# ndufaf4 NADH dehydrogenase [ubiquinone] 1 alpha subcomplex assembly factor 4, Danio rerio

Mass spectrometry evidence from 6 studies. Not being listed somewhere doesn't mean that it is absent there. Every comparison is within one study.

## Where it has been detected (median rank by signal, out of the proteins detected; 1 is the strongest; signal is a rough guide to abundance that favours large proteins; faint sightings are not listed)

  heart	#700 of 1200 (1 study)
  ventricle	#1500 of 5000 (1 study)
  larval trunk	#1700 of 5700 (1 study)
  embryo	#1600 of 3800 (1 study)
  atrium	#1900 of 5300 (1 study)
  liver	#3200 of 5200 (1 study)
  PAC2 cells	#4000 of 6400 (1 study)